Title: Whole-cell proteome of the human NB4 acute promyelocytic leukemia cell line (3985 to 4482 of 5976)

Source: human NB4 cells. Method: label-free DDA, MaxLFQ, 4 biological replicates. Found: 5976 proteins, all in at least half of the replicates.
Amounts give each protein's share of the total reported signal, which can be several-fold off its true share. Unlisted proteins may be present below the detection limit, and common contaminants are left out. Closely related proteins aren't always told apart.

- CARMIL2: 14 ppm
- CFAP298: 14 ppm
- FN3KRP: 14 ppm
- TIMM21: 14 ppm
- FBN2: 14 ppm, found in 3 of 4
- MEAF6: 14 ppm
- LDB1: 14 ppm
- DAXX: 14 ppm
- CBLL1: 14 ppm
- TNFAIP8L2: 14 ppm
- VPS53: 14 ppm
- RAP1A: 14 ppm
- ANKS1A: 14 ppm
- CEP350: 14 ppm
- MAPK3: 14 ppm
- AKAP13: 14 ppm
- IRAK1: 14 ppm
- EIF4ENIF1: 14 ppm
- ZNHIT2: 14 ppm
- CAST: 14 ppm
- SPATS2L: 14 ppm
- RPS6KA4: 14 ppm
- NIT1: 14 ppm
- STX18: 14 ppm
- DPY19L1: 14 ppm
- SLC33A1: 14 ppm
- TIMP1: 14 ppm
- MICU1: 14 ppm
- MRPL22: 14 ppm
- SYVN1: 14 ppm
- RPUSD4: 14 ppm
- GLIPR2: 14 ppm
- BUB1: 14 ppm
- NRM: 14 ppm
- ZNF146: 14 ppm
- GALE: 14 ppm
- QSOX1: 14 ppm
- PIP4K2B: 14 ppm
- SPECC1L: 14 ppm
- TMT1A: 14 ppm
- DAGLB: 14 ppm
- CHST11: 14 ppm
- DDX19B: 14 ppm
- SCARB2: 14 ppm
- ORMDL1: 14 ppm
- COG1: 14 ppm
- MLLT1: 14 ppm
- SPC25: 14 ppm
- PON2: 14 ppm
- PMF1: 14 ppm
- STXBP5: 14 ppm
- GJA1: 14 ppm
- FTSJ1: 14 ppm
- PIWIL4: 14 ppm
- RRN3: 14 ppm
- OFD1: 14 ppm, found in 2 of 4
- CRBN: 14 ppm
- GRB10: 14 ppm
- BLTP3A: 14 ppm, found in 3 of 4
- CHTF18: 14 ppm
- PDXP: 14 ppm
- MED15: 14 ppm
- CDC45: 14 ppm
- ATE1: 14 ppm
- MYADM: 14 ppm
- ACYP1: 14 ppm
- PHAX: 14 ppm
- DCTN6: 14 ppm
- ALG11: 14 ppm
- IRF2BPL: 14 ppm
- SIRPB1: 14 ppm
- NCAPH2: 14 ppm
- DHX33: 14 ppm
- SLC4A2: 14 ppm
- PTPN9: 14 ppm
- TYK2: 14 ppm
- DPH5: 14 ppm
- MTCL2: 14 ppm, found in 2 of 4
- HECTD4: 14 ppm
- PPFIA3: 14 ppm, found in 3 of 4
- COQ6: 14 ppm
- LIN7A: 14 ppm
- USP28: 13 ppm
- OXR1: 13 ppm
- TAF10: 13 ppm
- GOLGA5: 13 ppm
- STRIP1: 13 ppm
- SCRN3: 13 ppm
- MYD88: 13 ppm
- MTSS2: 13 ppm
- TUBGCP4: 13 ppm
- RRAGC: 13 ppm
- FAIM: 13 ppm
- MIEN1: 13 ppm
- USP3: 13 ppm
- ZNF428: 13 ppm
- ANO6: 13 ppm
- LCMT1: 13 ppm
- STK38: 13 ppm
- TBC1D4: 13 ppm
- POM121C: 13 ppm
- HDDC2: 13 ppm
- VPS8: 13 ppm
- DPYSL3: 13 ppm
- NSUN4: 13 ppm
- RABGGTB: 13 ppm
- PEX3: 13 ppm
- RRAGA/RRAGB: 13 ppm
- MED8: 13 ppm
- CDC37L1: 13 ppm
- SLC44A1: 13 ppm
- NKTR: 13 ppm
- SMIM12: 13 ppm
- METTL14: 13 ppm
- GPAA1: 13 ppm
- RASA2: 13 ppm
- STRN3: 13 ppm
- BCKDK: 13 ppm
- WDR6: 13 ppm
- TPRKB: 13 ppm
- COG6: 13 ppm
- PNISR: 13 ppm
- SKP2: 13 ppm
- OVCA2: 13 ppm
- PDF: 13 ppm, found in 3 of 4
- ZWINT: 13 ppm
- RIDA: 13 ppm, found in 3 of 4
- EP300: 13 ppm
- FMR1: 13 ppm
- ZNF592: 13 ppm
- SQLE: 13 ppm
- GATD1: 13 ppm
- SLC35F2: 13 ppm
- MBP: 13 ppm
- MRPL21: 13 ppm
- MSH3: 13 ppm
- ATP11B: 13 ppm
- VMA22: 13 ppm
- MLF2: 13 ppm
- EDRF1: 13 ppm
- APOBEC3C: 13 ppm
- TUT7: 13 ppm
- SNX9: 13 ppm
- SMAP1: 13 ppm
- KDM4B: 13 ppm
- POLR3E: 13 ppm
- TAF9: 13 ppm
- TDRD7: 13 ppm
- ECE2: 13 ppm
- TYW1/TYW1B: 13 ppm
- TBC1D10B: 13 ppm
- SHPK: 13 ppm
- GOLPH3L: 13 ppm
- RXRA: 13 ppm
- LYRM7: 13 ppm, found in 3 of 4
- PIR: 13 ppm
- MKLN1: 13 ppm
- NCS1: 13 ppm
- MALSU1: 13 ppm
- MYLK: 13 ppm, found in 2 of 4
- CTTNBP2NL: 13 ppm
- GALK2: 13 ppm
- MZT2A: 13 ppm
- NSMCE3: 13 ppm
- TARBP2: 13 ppm
- GPX4: 13 ppm
- KHDC4: 13 ppm
- CAMKK2: 13 ppm
- AGAP2: 13 ppm
- B3GAT3: 13 ppm
- PPP6R2: 13 ppm
- F8A1: 13 ppm
- CCNB1: 13 ppm
- ARL2BP: 13 ppm
- MLC1: 13 ppm
- MBD4: 13 ppm
- NFYC: 13 ppm
- CLP1: 13 ppm
- EIF2D: 13 ppm
- INTS8: 13 ppm
- SNIP1: 13 ppm
- RFLNB: 13 ppm
- GATB: 13 ppm
- TIMM29: 13 ppm
- TMEM41B: 13 ppm, found in 3 of 4
- SHPRH: 13 ppm
- PDRG1: 13 ppm
- HELZ: 13 ppm
- SKA1: 12 ppm
- OSBPL11: 12 ppm
- SLC39A10: 12 ppm
- DGCR8: 12 ppm
- SDSL: 12 ppm
- WASH3P/WASH2P/WASHC1: 12 ppm
- VPS39: 12 ppm
- LACTB: 12 ppm
- GEMIN8: 12 ppm
- HDAC3: 12 ppm
- GLE1: 12 ppm
- PARVB: 12 ppm
- RABGEF1: 12 ppm
- RRP36: 12 ppm
- TFDP1: 12 ppm
- GNG2: 12 ppm
- PRC1: 12 ppm
- TMBIM6: 12 ppm
- MSI2: 12 ppm
- SLC27A4: 12 ppm
- ZFAND6: 12 ppm
- BCL2: 12 ppm
- DOCK7: 12 ppm
- EYA3: 12 ppm
- EML3: 12 ppm
- NKAP: 12 ppm
- CHCHD6: 12 ppm
- IFT25: 12 ppm, found in 3 of 4
- BAIAP2: 12 ppm
- RSL24D1: 12 ppm
- TBC1D22A: 12 ppm
- PBXIP1: 12 ppm
- ANTXR2: 12 ppm
- SHCBP1: 12 ppm
- TAMM41: 12 ppm
- LAGE3: 12 ppm
- SDHAF2: 12 ppm
- SGF29: 12 ppm
- CLCN7: 12 ppm
- MED25: 12 ppm
- FAM91A1: 12 ppm
- TRAPPC11: 12 ppm
- MRM3: 12 ppm
- RXRB: 12 ppm
- DNMBP: 12 ppm, found in 3 of 4
- RICTOR: 12 ppm
- ARID4B: 12 ppm
- NFX1: 12 ppm
- PHF14: 12 ppm
- MED22: 12 ppm
- PRKRIP1: 12 ppm
- FDX1: 12 ppm
- MATK: 12 ppm
- SMG1: 12 ppm
- SMG8: 12 ppm
- MT-ND5: 12 ppm
- TNRC18: 12 ppm
- MGME1: 12 ppm
- HARS2: 12 ppm
- PDLIM5: 12 ppm
- DHRS9: 12 ppm
- GEMIN2: 12 ppm
- STAM2: 12 ppm
- ATXN7L3B: 12 ppm
- CBR3: 12 ppm
- TRMT61B: 12 ppm
- ALG3: 12 ppm
- POLG2: 12 ppm
- GHDC: 12 ppm
- TRAPPC12: 12 ppm
- CYB5R1: 12 ppm
- FAM118B: 12 ppm
- F11R: 12 ppm
- TRABD: 12 ppm
- RAB8B: 12 ppm
- MRPS12: 12 ppm, found in 3 of 4
- CWF19L2: 12 ppm
- SCFD2: 12 ppm
- METTL26: 12 ppm
- FNBP4: 12 ppm
- GDPGP1: 12 ppm, found in 3 of 4
- AP1G2: 12 ppm
- TCF20: 12 ppm
- CRELD1: 12 ppm
- APOO: 12 ppm
- ELMOD2: 12 ppm
- SERINC1: 12 ppm
- PPP3CB: 12 ppm
- NCKIPSD: 12 ppm
- ERBIN: 12 ppm
- RWDD1: 12 ppm
- MTIF2: 12 ppm
- TM7SF3: 12 ppm
- ARHGEF40: 12 ppm
- MAN2A1: 12 ppm
- MAU2: 12 ppm
- HSPA13: 12 ppm
- CYB5R4: 12 ppm
- ZFAND1: 12 ppm
- CHCHD5: 12 ppm
- PDCD2: 12 ppm
- RABIF: 12 ppm
- NAF1: 12 ppm
- HTATIP2: 12 ppm
- FAR2: 12 ppm
- ASDURF: 12 ppm
- UBXN6: 12 ppm
- TRIM65: 12 ppm
- LSM1: 12 ppm
- JAK1: 12 ppm
- ERC1: 12 ppm
- FBXO7: 12 ppm
- VPS72: 12 ppm
- ZCCHC17: 12 ppm
- PHKG2: 12 ppm
- C2orf49: 12 ppm
- CRK: 12 ppm
- CNNM4: 12 ppm
- SKA3: 12 ppm
- UTP23: 12 ppm
- SELENOF: 12 ppm
- RPP38: 12 ppm
- ASCC1: 12 ppm
- CCNH: 11 ppm
- PLCB3: 11 ppm
- MED24: 11 ppm
- STX3: 11 ppm
- IRAK4: 11 ppm
- NFRKB: 11 ppm
- CIAO3: 11 ppm
- AGA: 11 ppm
- SIRT1: 11 ppm
- ING5: 11 ppm
- ARIH2: 11 ppm
- CLGN: 11 ppm
- MIOS: 11 ppm
- RAPGEF6: 11 ppm
- PISD: 11 ppm
- TUBA8: 11 ppm
- GSK3A: 11 ppm
- RBM15B: 11 ppm
- KATNB1: 11 ppm
- BLOC1S5: 11 ppm
- YRDC: 11 ppm
- ATAD2B: 11 ppm
- CUEDC2: 11 ppm
- MRPL54: 11 ppm
- ACYP2: 11 ppm
- UNK: 11 ppm
- COPS7A: 11 ppm
- HMMR: 11 ppm
- NLRX1: 11 ppm
- INSR: 11 ppm
- NFYB: 11 ppm
- TADA3: 11 ppm
- MAP3K20: 11 ppm
- SENP3: 11 ppm
- LLPH: 11 ppm
- NUDT16L1: 11 ppm
- PSTPIP1: 11 ppm
- LRCH1: 11 ppm
- VPS37A: 11 ppm
- PEX5: 11 ppm
- ZBTB7A: 11 ppm
- MARK3: 11 ppm
- JMJD1C: 11 ppm
- GOLGA7: 11 ppm
- MAPK1IP1L: 11 ppm, found in 2 of 4
- GMFB: 11 ppm
- COG7: 11 ppm
- MAD2L2: 11 ppm
- QRSL1: 11 ppm
- ATG5: 11 ppm
- UFSP2: 11 ppm
- UBE2D1/UBE2D4: 11 ppm
- RB1CC1: 11 ppm, found in 3 of 4
- PIGU: 11 ppm
- RPP25L: 11 ppm
- TBC1D1: 11 ppm
- RHOF: 11 ppm, found in 3 of 4
- TTI2: 11 ppm
- PNPLA6: 11 ppm
- ATG13: 11 ppm
- POLG: 11 ppm
- HMGCL: 11 ppm
- PRKAR1B: 11 ppm
- RUNX3: 11 ppm
- COMMD10: 11 ppm
- ZWILCH: 11 ppm
- SPNS1: 11 ppm
- HSDL1: 11 ppm
- NFKBIE: 11 ppm
- ITM2B: 11 ppm
- SBF1: 11 ppm
- CDCA2: 11 ppm
- RBIS: 11 ppm, found in 3 of 4
- DCP2: 11 ppm
- STARD3NL: 11 ppm
- TAF2: 11 ppm
- ECE1: 11 ppm
- KIF14: 11 ppm
- WDR4: 11 ppm
- TMPPE: 11 ppm
- USE1: 11 ppm
- AFTPH: 11 ppm
- FASTKD1: 11 ppm
- FXN: 11 ppm
- DTNA: 11 ppm, found in 3 of 4
- GCC1: 11 ppm
- ARHGAP30: 11 ppm
- STX16: 11 ppm
- PIGG: 11 ppm, found in 2 of 4
- TRIM21: 11 ppm, found in 3 of 4
- SIRT5: 11 ppm
- AGMAT: 11 ppm, found in 3 of 4
- HIRA: 11 ppm
- TCF3: 11 ppm
- SEC61G: 11 ppm
- CCDC97: 11 ppm
- MED20: 11 ppm
- PRKCI: 11 ppm
- HLA-E: 11 ppm
- CDAN1: 10 ppm
- SMG7: 10 ppm
- OXSM: 10 ppm
- TTC17: 10 ppm
- MAP1LC3B/MAP1LC3B2: 10 ppm
- TFB1M: 10 ppm
- RP9: 10 ppm
- ZNF574: 10 ppm
- MECR: 10 ppm
- CHRAC1: 10 ppm
- TIGAR: 10 ppm
- MRPS33: 10 ppm
- TRAPPC4: 10 ppm
- NAA35: 10 ppm
- BLTP3B: 10 ppm
- RPUSD3: 10 ppm
- MIER1: 10 ppm
- SHC1: 10 ppm
- POU2F1: 10 ppm
- HABP2: 10 ppm
- SPTY2D1: 10 ppm
- THADA: 10 ppm
- PXMP2: 10 ppm
- DPYD: 10 ppm
- TNFAIP2: 10 ppm
- WBP2: 10 ppm
- PLCG1: 10 ppm
- NFKBIB: 10 ppm
- TMEM164: 10 ppm
- ORAI1: 10 ppm
- JUNB: 10 ppm
- TRERF1: 10 ppm
- RASA1: 10 ppm
- HAUS1: 10 ppm
- NUP42: 10 ppm
- DNASE2: 10 ppm
- POLR2M: 10 ppm
- RAMAC: 10 ppm
- GTF2H3: 10 ppm
- CTPS2: 10 ppm
- WARS2: 10 ppm
- FAM234A: 10 ppm
- PARG: 10 ppm
- HINT3: 10 ppm
- SDHAF4: 10 ppm
- MBD1: 10 ppm
- TXNL4A: 10 ppm
- SLC25A40: 10 ppm
- BLVRA: 10 ppm
- MT-ATP8: 10 ppm, found in 3 of 4
- LIPA: 10 ppm
- IVNS1ABP: 10 ppm
- ALG6: 10 ppm
- C5orf22: 10 ppm
- DHRS4: 10 ppm
- SETMAR: 10 ppm
- PHF10: 10 ppm
- HDAC4: 10 ppm
- RAB13: 10 ppm
- ALG13: 10 ppm
- OBSL1: 10 ppm
- COX7A2L: 10 ppm
- AGAP3: 10 ppm
- APOBEC3B: 10 ppm
- TOP3A: 10 ppm
- ELOVL1: 10 ppm
- NAXD: 10 ppm
- ANKRD22: 10 ppm
- SEPHS2: 10 ppm
- CLN3: 9.9 ppm
- RAB3D: 9.9 ppm
- ZNF280C: 9.9 ppm
- PI4KB: 9.9 ppm
- FBXO6: 9.9 ppm
- FOXP1: 9.9 ppm
- RAP2C: 9.9 ppm
- ATF2: 9.9 ppm
- SLC44A2: 9.9 ppm
- PPP1R21: 9.9 ppm
- EEPD1: 9.9 ppm
- CCDC117: 9.9 ppm
- FOXK2: 9.9 ppm
- CABIN1: 9.8 ppm
- PIP5K1A: 9.8 ppm
- HECTD3: 9.8 ppm
- DNAAF10: 9.8 ppm
- ACP2: 9.8 ppm
- RELCH: 9.8 ppm